**Arabidopsis thaliana PKP3, Plastidial pyruvate kinase 3, chloroplastic [Q93Z53]**

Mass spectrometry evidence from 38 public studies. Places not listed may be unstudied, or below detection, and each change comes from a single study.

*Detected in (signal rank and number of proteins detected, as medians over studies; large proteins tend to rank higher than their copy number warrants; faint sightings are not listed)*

- seedling (Arabidopsis thaliana with Actinacidiphila cocklensis): no. 780 of 2400 (1 study)
- seedling (Arabidopsis thaliana with Actinacidiphila bryophytorum): no. 780 of 2400 (1 study)
- cultured cells: no. 1200 of 3500 (3 studies, 280 to 3000)
- cell suspension culture: no. 1400 of 4800 (1 study)
- seedling: no. 1700 of 5000 (10 studies, middle half 1400 to 2300)
- mature pollen: no. 1700 of 3700 (1 study)
- leaf: no. 1700 of 3100 (7 studies, 500 to 1900)
- rosette: no. 2200 of 3800 (3 studies, 990 to 2500)
- whole plant: no. 2600 of 4600 (5 studies, 1400 to 7100)
- seed: no. 3500 of 7800 (1 study)
- shoot: no. 2600 of 4400 (3 studies, 1200 to 3500)
- leaf epidermis: no. 2500 of 3700 (1 study)
- leaf epidermis (Arabidopsis thaliana with Fusarium graminearum): no. 2500 of 3600 (1 study)
- root: no. 3700 of 6600 (5 studies, 1200 to 4500)

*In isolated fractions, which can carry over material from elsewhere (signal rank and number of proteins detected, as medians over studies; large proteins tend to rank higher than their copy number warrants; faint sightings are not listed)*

- cell suspension culture, soluble fraction: no. 1100 of 6000 (1 study)

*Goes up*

- 24 h white light vs 0 h (etiolated) — whole seedlings of Arabidopsis thaliana Col-0 grown 3 days in the dark — 1.9× (n=3)
- 48 h white light vs 0 h (etiolated) — whole seedlings of Arabidopsis thaliana Col-0 grown 3 days in the dark — 2.5× (n=3)
- 72 h white light vs 0 h (etiolated) — whole seedlings of Arabidopsis thaliana Col-0 grown 3 days in the dark — 4.4× (n=3)
- 96 h white light vs 0 h (etiolated) — whole seedlings of Arabidopsis thaliana Col-0 grown 3 days in the dark — 5× (n=3)
- 150 mM NaCl for 2 days vs untreated, in Col-0 — seedlings of Arabidopsis thaliana Col-0 — 1.9× (n=3)
- nitrogen starvation vs control with nitrogen — Arabidopsis thaliana Col-0 plants — 1.5× (n=4)

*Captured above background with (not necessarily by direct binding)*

- TurboID-ROP6 pull-down vs TurboID-YFP alone, both mock-treated — streptavidin pull-downs from 7-day-old Arabidopsis thaliana seedlings expressing TurboID-Venus-ROP6 vs streptavidin pull-downs from 7-day-old Arabidopsis thaliana seedlings expressing TurboID-YFP — quantified only in ROP6 mock (n=3)